**Schizosaccharomyces pombe SPCC16C4.20c Uncharacterized protein C16C4.20c**

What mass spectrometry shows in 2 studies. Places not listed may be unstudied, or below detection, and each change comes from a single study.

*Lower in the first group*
  culture medium of Schizosaccharomyces pombe cells grown in defined synthetic medium for 12 h; phosphate starvation for 12 h vs phosphate-replete medium: quantified only in phosphate-replete (n=3)

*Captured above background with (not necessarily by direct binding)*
  anti-GFP pull-downs from fission yeast cells; Hap2-GFP pull-down vs untagged control: quantified only in Hap2-GFP bait (n=3)
  anti-HA pull-downs from fission yeast cells; Ino80-3HA pull-down vs untagged control: quantified only in Ino80-HA bait (n=3)